Title: RSC58 (Chromatin structure-remodeling complex protein RSC58), Saccharomyces cerevisiae [Q07979]

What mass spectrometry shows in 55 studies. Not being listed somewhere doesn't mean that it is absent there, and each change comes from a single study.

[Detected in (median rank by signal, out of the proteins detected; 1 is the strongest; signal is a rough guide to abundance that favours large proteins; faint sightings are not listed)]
- cultured cells — no. 1600 of 3700 (49 studies, middle half 1400 to 2000)

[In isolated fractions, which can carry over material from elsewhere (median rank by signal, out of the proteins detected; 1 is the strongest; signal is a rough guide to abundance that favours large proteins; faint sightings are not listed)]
- cultured cells, chromatin — no. 130 of 4300 (2 studies, 72 to 180)
- cultured cells, nucleus — no. 600 of 3400 (2 studies, 300 to 890)

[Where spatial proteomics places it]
- nucleus — yeast cells

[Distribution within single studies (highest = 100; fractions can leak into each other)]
- fractions of cultured cells: 3,000 g pellet 100, 1,000 g pellet 88, 6,000 g pellet 83, 24,000 g pellet 78, down to cytosol 2

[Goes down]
- Zeocin vs untreated, in wild-type cells [chromatin fraction of alpha-factor G1-arrested Saccharomyces cerevisiae cells]: 3x (n=3)
- 42 °C for 60 min vs 25 °C, Hsf1-depleted Msn2/4-deleted cells [Saccharomyces cerevisiae cells]: 1.8x (n=3)

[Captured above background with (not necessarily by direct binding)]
- Sgo1-6His-3Flag pull-down vs untagged control [affinity purifications of Sgo1-6His-3Flag from Saccharomyces cerevisiae cells arrested in benomyl vs affinity purifications from Saccharomyces cerevisiae cells arrested in benomyl]: quantified only in wild-type Sgo1 (n=3)
- Taf2-Flag pull-down vs untagged strain [anti-FLAG pull-downs from Saccharomyces cerevisiae cells]: 2.2x (n=3)